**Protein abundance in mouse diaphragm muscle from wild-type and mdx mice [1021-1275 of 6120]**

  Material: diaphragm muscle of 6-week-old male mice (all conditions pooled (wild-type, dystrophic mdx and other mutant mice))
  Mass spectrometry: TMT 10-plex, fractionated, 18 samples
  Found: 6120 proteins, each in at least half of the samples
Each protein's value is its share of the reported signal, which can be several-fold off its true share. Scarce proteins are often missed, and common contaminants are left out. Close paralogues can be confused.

  Pre-mRNA-processing factor 6 (Prpf6): 0.019%
  Heterochromatin protein 1-binding protein 3 (Hp1bp3): 0.019%
  Neural cell adhesion molecule 1 (Ncam1): 0.019%
  Syncoilin (Sync): 0.019%
  Microtubule-associated protein 1A (Map1a): 0.019%
  Rho GDP-dissociation inhibitor 2 (Arhgdib): 0.019%
  Ubiquitin carboxyl-terminal hydrolase 7 (Usp7): 0.019%
  Amino acid transporter heavy chain SLC3A2 (Slc3a2): 0.019%
  Leiomodin-2 (Lmod2): 0.019%
  Epidermal growth factor receptor substrate 15 (Eps15): 0.019%
  Protein transport protein Sec31A (Sec31a): 0.019%
  Serine/threonine-protein phosphatase PP1-alpha catalytic subunit (Ppp1ca): 0.019%
  Lactoylglutathione lyase (Glo1): 0.019%
  Eukaryotic translation initiation factor 3 subunit I (Eif3i): 0.019%
  Small ribosomal subunit protein uS2 (Rpsa): 0.019%
  Serine hydrolase BPHL (Bphl): 0.019%
  Thioredoxin (Txn): 0.019%
  Bcl-2-associated transcription factor 1 (Bclaf1): 0.019%
  EF-hand domain-containing protein D2 (Efhd2): 0.019%
  Purine nucleoside phosphorylase (Pnp): 0.019%
  Desmoplakin (Dsp): 0.019%
  Nuclear autoantigenic sperm protein (Nasp): 0.019%
  Eukaryotic initiation factor 4A-II (Eif4a2): 0.019%
  Acetyl-coenzyme A synthetase, cytoplasmic (Acss2): 0.019%
  Cytochrome b-c1 complex subunit 9 (Uqcr10): 0.019%
  Nuclear pore complex protein Nup93 (Nup93): 0.019%
  Epidermal growth factor receptor substrate 15-like 1 (Eps15l1): 0.019%
  Ras-related C3 botulinum toxin substrate 1 (Rac1/Rac2): 0.019%
  Ubiquitin carboxyl-terminal hydrolase 24 (Usp24): 0.019%
  PAT complex subunit CCDC47 (Ccdc47): 0.019%
  Ras-related protein Rab-14 (Rab14): 0.019%
  Large ribosomal subunit protein uL6 (Rpl9): 0.019%
  Serine/threonine-protein phosphatase 2A 55 kDa regulatory subunit B alpha isoform (Ppp2r2a): 0.019%
  CXXC motif containing zinc binding protein (Czib): 0.019%
  Mannose-6-phosphate isomerase (Mpi): 0.019%
  Small ribosomal subunit protein mS39 (Ptcd3): 0.019%
  Ubiquitin-conjugating enzyme E2 N (Ube2n): 0.019%
  Apoptotic chromatin condensation inducer in the nucleus (Acin1): 0.019%
  Small ribosomal subunit protein eS19 (Rps19): 0.019%
  Kinesin-like protein KIF1B (Kif1b): 0.019%
  2-oxoisovalerate dehydrogenase subunit alpha, mitochondrial (Bckdha): 0.019%
  PC4 and SFRS1-interacting protein (Psip1): 0.019%
  Ras-related protein Rab-18 (Rab18): 0.019%
  Dihydropteridine reductase (Qdpr): 0.019%
  Brain acid soluble protein 1 (Basp1): 0.019%
  Heterogeneous nuclear ribonucleoprotein U-like protein 1 (Hnrnpul1): 0.019%
  Torsin-1A-interacting protein 1 (Tor1aip1): 0.018%
  Intermembrane lipid transfer protein VPS13A (Vps13a): 0.018%
  Nucleolar RNA helicase 2 (Ddx21): 0.018%
  Nardilysin (Nrdc): 0.018%
  Huntingtin-interacting protein 1 (Hip1): 0.018%
  Peptidyl-prolyl cis-trans isomerase FKBP1A (Fkbp1a): 0.018%
  Small ribosomal subunit protein uS9m (Mrps9): 0.018%
  Phosphatidylinositol 3,4,5-trisphosphate 5-phosphatase 2 (Inppl1): 0.018%
  Fructose-1,6-bisphosphatase isozyme 2 (Fbp2): 0.018%
  Sacsin (Sacs): 0.018%
  Myb-binding protein 1A (Mybbp1a): 0.018%
  Inter-alpha-trypsin inhibitor heavy chain H2 (Itih2): 0.018%
  Large ribosomal subunit protein mL37 (Mrpl37): 0.018%
  Aldo-keto reductase family 1 member A1 (Akr1a1): 0.018%
  Outer mitochondrial transmembrane helix translocase (Atad1): 0.018%
  BAG family molecular chaperone regulator 2 (Bag2): 0.018%
  Calcium-binding protein 39 (Cab39): 0.018%
  Beta-parvin (Parvb): 0.018%
  Elongin-C (Eloc): 0.018%
  Protein kinase C theta type (Prkcq): 0.018%
  Vacuolar protein sorting-associated protein 29 (Vps29): 0.018%
  Myristoylated alanine-rich C-kinase substrate (Marcks): 0.018%
  Small ribosomal subunit protein uS17 (Rps11): 0.018%
  Thioredoxin, mitochondrial (Txn2): 0.018%
  E3 ubiquitin-protein ligase ARIH1 (Arih1): 0.018%
  Proteasome subunit beta type-5 (Psmb5): 0.018%
  Palladin (Palld): 0.018%
  Large ribosomal subunit protein uL14 (Rpl23): 0.018%
  Septin-9 (Septin9): 0.018%
  Omega-amidase NIT2 (Nit2): 0.018%
  Vesicular integral-membrane protein VIP36 (Lman2): 0.018%
  Hydroxymethylglutaryl-CoA lyase, mitochondrial (Hmgcl): 0.018%
  Aflatoxin B1 aldehyde reductase member 2 (Akr7a2): 0.018%
  NADPH-dependent 3-demethoxyubiquinone 3-hydroxylase, mitochondrial (Coq7): 0.018%
  4'-phosphopantetheine phosphatase (Pank4): 0.018%
  Erlin-2 (Erlin2): 0.018%
  Translational activator of cytochrome c oxidase 1 (Taco1): 0.018%
  Neurolysin, mitochondrial (Nln): 0.018%
  Holocytochrome c-type synthase (Hccs): 0.018%
  Cartilage intermediate layer protein 1 (Cilp): 0.018%
  Large ribosomal subunit protein eL24 (Rpl24): 0.018%
  Serine/threonine-protein phosphatase 2A 56 kDa regulatory subunit alpha isoform (Ppp2r5a): 0.018%
  Major urinary protein 2 (Mup2): 0.018%
  Sorbin and SH3 domain-containing protein 2 (Sorbs2): 0.018%
  Dual specificity mitogen-activated protein kinase kinase 2 (Map2k2): 0.018%
  V-type proton ATPase subunit B, brain isoform (Atp6v1b2): 0.018%
  Activator of 90 kDa heat shock protein ATPase homolog 1 (Ahsa1): 0.018%
  Pyridoxal phosphate homeostasis protein (Plpbp): 0.018%
  Large ribosomal subunit protein eL8 (Rpl7a): 0.018%
  SUMO-activating enzyme subunit 1 (Sae1): 0.018%
  Dolichyl-diphosphooligosaccharide--protein glycosyltransferase 48 kDa subunit (Ddost): 0.018%
  Large ribosomal subunit protein eL21 (Rpl21): 0.018%
  Ferritin heavy chain (Fth1): 0.018%
  Signal transducer and activator of transcription 1 (Stat1): 0.018%
  Voltage-dependent L-type calcium channel subunit beta-1 (Cacnb1): 0.018%
  Nucleolar transcription factor 1 (Ubtf): 0.018%
  Regulator of microtubule dynamics protein 1 (Rmdn1): 0.018%
  Myelin protein P0 (Mpz): 0.018%
  Histone-binding protein RBBP7 (Rbbp7): 0.018%
  Integrin beta-2 (Itgb2): 0.018%
  Cell division control protein 42 homolog (Cdc42): 0.018%
  Protein SEC13 homolog (Sec13): 0.018%
  Nucleolar protein 56 (Nop56): 0.018%
  Far upstream element-binding protein 1 (Fubp1): 0.018%
  Eukaryotic translation initiation factor 3 subunit D (Eif3d): 0.018%
  Proteasome subunit beta type-7 (Psmb7): 0.018%
  Chromobox protein homolog 3 (Cbx3): 0.018%
  Heterogeneous nuclear ribonucleoprotein A/B (Hnrnpab): 0.018%
  Synaptobrevin homolog YKT6 (Ykt6): 0.018%
  Oxidoreductase NAD-binding domain-containing protein 1 (Oxnad1): 0.018%
  V-type proton ATPase catalytic subunit A (Atp6v1a): 0.018%
  Ubiquinone biosynthesis monooxygenase COQ6, mitochondrial (Coq6): 0.018%
  Lipoprotein lipase (Lpl): 0.018%
  cGMP-dependent protein kinase 1 (Prkg1): 0.018%
  ATP-dependent zinc metalloprotease YME1L1 (Yme1l1): 0.018%
  N-acetylneuraminate-9-phosphate synthase (Nans): 0.017%
  Secernin-3 (Scrn3): 0.017%
  RuvB-like 1 (Ruvbl1): 0.017%
  Sorting nexin-6 (Snx6): 0.017%
  Casein kinase II subunit alpha (Csnk2a1): 0.017%
  Non-POU domain-containing octamer-binding protein (Nono): 0.017%
  C-type mannose receptor 2 (Mrc2): 0.017%
  Protein phosphatase 1B (Ppm1b): 0.017%
  Ras-related protein Rab-6A (Rab6a): 0.017%
  Spartin (Spart): 0.017%
  La-related protein 1 (Larp1): 0.017%
  Beta-centractin (Actr1b): 0.017%
  Monoglyceride lipase (Mgll): 0.017%
  Stomatin-like protein 2, mitochondrial (Stoml2): 0.017%
  Aminoacyl tRNA synthase complex-interacting multifunctional protein 1 (Aimp1): 0.017%
  Tumor susceptibility gene 101 protein (Tsg101): 0.017%
  14-3-3 protein theta (Ywhaq): 0.017%
  Large ribosomal subunit protein uL4 (Rpl4): 0.017%
  Ras-related protein Rab-12 (Rab12): 0.017%
  Mitogen-activated protein kinase 12 (Mapk12): 0.017%
  Core histone macro-H2A.1 (Macroh2a1): 0.017%
  Serine hydroxymethyltransferase, mitochondrial (Shmt2): 0.017%
  Metaxin-2 (Mtx2): 0.017%
  Peroxisomal acyl-coenzyme A oxidase 1 (Acox1): 0.017%
  Rab GDP dissociation inhibitor alpha (Gdi1): 0.017%
  Protein S100-A1 (S100a1): 0.017%
  Four and a half LIM domains protein 3 (Fhl3): 0.017%
  Dolichyl-diphosphooligosaccharide--protein glycosyltransferase subunit STT3A (Stt3a): 0.017%
  Beta-2-glycoprotein 1 (Apoh): 0.017%
  Neutral cholesterol ester hydrolase 1 (Nceh1): 0.017%
  V-type proton ATPase subunit E 1 (Atp6v1e1): 0.017%
  Leucine-rich repeat-containing protein 59 (Lrrc59): 0.017%
  Protein ATP1B4 (Atp1b4): 0.017%
  N-alpha-acetyltransferase 25, NatB auxiliary subunit (Naa25): 0.017%
  Thioredoxin domain-containing protein 5 (Txndc5): 0.017%
  Amine oxidase [flavin-containing] B (Maob): 0.017%
  Small COPII coat GTPase SAR1B (Sar1b): 0.017%
  Sister chromatid cohesion protein PDS5 homolog B (Pds5b): 0.017%
  Lamina-associated polypeptide 2, isoforms alpha/zeta (Tmpo): 0.017%
  DnaJ homolog subfamily C member 7 (Dnajc7): 0.017%
  Maleylacetoacetate isomerase (Gstz1): 0.017%
  Serine/threonine-protein kinase DCLK1 (Dclk1): 0.017%
  Guanylate-binding protein 2 (Gbp2): 0.017%
  Delta(14)-sterol reductase LBR (Lbr): 0.016%
  Nucleolar protein 58 (Nop58): 0.016%
  PDZ and LIM domain protein 7 (Pdlim7): 0.016%
  Translocation protein SEC63 homolog (Sec63): 0.016%
  Putative RNA-binding protein Luc7-like 2 (Luc7l2): 0.016%
  Ras-related protein Rab-10 (Rab10): 0.016%
  Leucine-rich repeat-containing protein 47 (Lrrc47): 0.016%
  Nucleobindin-2 (Nucb2): 0.016%
  Calpain small subunit 1 (Capns1): 0.016%
  Actin-related protein 2/3 complex subunit 1B (Arpc1b): 0.016%
  Biliverdin reductase A (Blvra): 0.016%
  Interferon-induced very large GTPase 1 (Gvin1): 0.016%
  COP9 signalosome complex subunit 5 (Cops5): 0.016%
  ATP synthase mitochondrial F1 complex assembly factor 1 (Atpaf1): 0.016%
  Leucyl-cystinyl aminopeptidase (Lnpep): 0.016%
  Mitochondrial amidoxime reducing component 2 (Mtarc2): 0.016%
  Glutamine--fructose-6-phosphate aminotransferase [isomerizing] 1 (Gfpt1): 0.016%
  Ubiquitin-conjugating enzyme E2 L3 (Ube2l3): 0.016%
  Acidic leucine-rich nuclear phosphoprotein 32 family member A (Anp32a): 0.016%
  Long-chain fatty acid transport protein 1 (Slc27a1): 0.016%
  Protein FAM210A (Fam210a): 0.016%
  Alpha-1-antitrypsin 1-2 (Serpina1b): 0.016%
  Cytochrome c oxidase subunit 6A2, mitochondrial (Cox6a2): 0.016%
  Inhibitor of carbonic anhydrase (Inhca): 0.016%
  Interferon-activable protein 204 (Ifi204): 0.016%
  Iron-sulfur clusters transporter ABCB7, mitochondrial (Abcb7): 0.016%
  Endoplasmic reticulum resident protein 44 (Erp44): 0.016%
  Metalloreductase STEAP3 (Steap3): 0.016%
  ER membrane protein complex subunit 1 (Emc1): 0.016%
  Tubulin alpha-4A chain (Tuba4a): 0.016%
  Complement factor I (Cfi): 0.016%
  Sepiapterin reductase (Spr): 0.016%
  Phosphomannomutase 2 (Pmm2): 0.016%
  Carnosine N-methyltransferase (Carnmt1): 0.016%
  Carboxylesterase 1D (Ces1d): 0.016%
  Afamin (Afm): 0.016%
  Cell division cycle and apoptosis regulator protein 1 (Ccar1): 0.016%
  SEC23-interacting protein (Sec23ip): 0.016%
  Large ribosomal subunit protein uL5 (Rpl11): 0.016%
  Elongin-B (Elob): 0.016%
  DNA repair nuclease/redox regulator APEX1 (Apex1): 0.016%
  Tubulin--tyrosine ligase-like protein 12 (Ttll12): 0.016%
  Vesicle-trafficking protein SEC22b (Sec22b): 0.016%
  Importin subunit alpha-4 (Kpna3): 0.016%
  Chromobox protein homolog 1 (Cbx1): 0.016%
  DnaJ homolog subfamily C member 8 (Dnajc8): 0.016%
  14 kDa phosphohistidine phosphatase (Phpt1): 0.016%
  General transcription factor II-I (Gtf2i): 0.016%
  B-cell receptor-associated protein 29 (Bcap29): 0.016%
  Keratocan (Kera): 0.016%
  Eukaryotic translation initiation factor 3 subunit E (Eif3e): 0.016%
  Unconventional myosin-Ib (Myo1b): 0.016%
  RNA-binding protein Musashi homolog 2 (Msi2): 0.016%
  Malonate--CoA ligase ACSF3, mitochondrial (Acsf3): 0.016%
  Serine/threonine-protein kinase OSR1 (Oxsr1): 0.016%
  Ubiquitin-conjugating enzyme E2 variant 2 (Ube2v2): 0.016%
  Tropomodulin-3 (Tmod3): 0.016%
  Small ribosomal subunit protein uS10 (Rps20): 0.016%
  Acyl-CoA dehydrogenase family member 10 (Acad10): 0.016%
  Cysteine desulfurase (Nfs1): 0.016%
  Chloride intracellular channel protein 1 (Clic1): 0.016%
  Histone deacetylase 1 (Hdac1): 0.016%
  Uncharacterized protein C4orf54 homolog (1110002E22Rik): 0.016%
  Flotillin-1 (Flot1): 0.016%
  Melanoma inhibitory activity protein 2 (Mia2): 0.016%
  Small ribosomal subunit protein mS27 (Mrps27): 0.016%
  Cysteine-rich protein 1 (Crip1): 0.016%
  Complement component C8 alpha chain (C8a): 0.016%
  Glutathione peroxidase 1 (Gpx1): 0.016%
  Small ribosomal subunit protein mS22 (Mrps22): 0.016%
  Acylphosphatase-2 (Acyp2): 0.016%
  Carbamoyl-phosphate synthase [ammonia], mitochondrial (Cps1): 0.016%
  S-adenosylmethionine synthase isoform type-2 (Mat2a): 0.015%
  Inosine-5'-monophosphate dehydrogenase 2 (Impdh2): 0.015%
  Epidermal growth factor receptor (Egfr): 0.015%
  Macrophage-capping protein (Capg): 0.015%
  Sulfite oxidase, mitochondrial (Suox): 0.015%
  Mitochondrial peptide methionine sulfoxide reductase (Msra): 0.015%
  Prefoldin subunit 3 (Vbp1): 0.015%
  Ubiquinone biosynthesis O-methyltransferase, mitochondrial (Coq3): 0.015%
  Acylglycerol kinase, mitochondrial (Agk): 0.015%
  Inter-alpha-trypsin inhibitor heavy chain H3 (Itih3): 0.015%
  Syntaxin-binding protein 3 (Stxbp3): 0.015%
  Solute carrier family 12 member 2 (Slc12a2): 0.015%
  Guanine nucleotide-binding protein G(I)/G(S)/G(T) subunit beta-1 (Gnb1): 0.015%
  Prolyl 4-hydroxylase subunit alpha-2 (P4ha2): 0.015%
  Rho guanine nucleotide exchange factor 2 (Arhgef2): 0.015%
  Receptor-type tyrosine-protein phosphatase C (Ptprc): 0.015%
  Dual specificity mitogen-activated protein kinase kinase 3 (Map2k3): 0.015%
  Clathrin interactor 1 (Clint1): 0.015%
  DnaJ homolog subfamily C member 3 (Dnajc3): 0.015%